== Otud6 (ubiquitinyl hydrolase 1) in Drosophila melanogaster ==

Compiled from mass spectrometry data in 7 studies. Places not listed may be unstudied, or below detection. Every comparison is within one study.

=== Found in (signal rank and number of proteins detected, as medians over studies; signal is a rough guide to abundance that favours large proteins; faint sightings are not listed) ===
- testis  rank 860 of 5700 (1 study)
- S2R+ cells  rank 1700 of 4200 (1 study)
- larva  rank 1900 of 5000 (1 study)
- prepupa  rank 2200 of 6900 (1 study)
- head  rank 2600 of 5800 (2 studies, 2300 to 3000)

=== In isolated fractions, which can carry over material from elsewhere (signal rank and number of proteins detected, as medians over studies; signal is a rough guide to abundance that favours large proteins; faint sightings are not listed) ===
- L2-4 cells, chromatin  rank 800 of 3400 (1 study)
- L2-4 cells, soluble nuclear extract  rank 920 of 3800 (1 study)

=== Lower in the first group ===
- POLγ exonuclease-deficient mtDNA mutator vs tamas wild-type control — fat body of third instar Drosophila melanogaster larvae — 2.3-fold (n=4)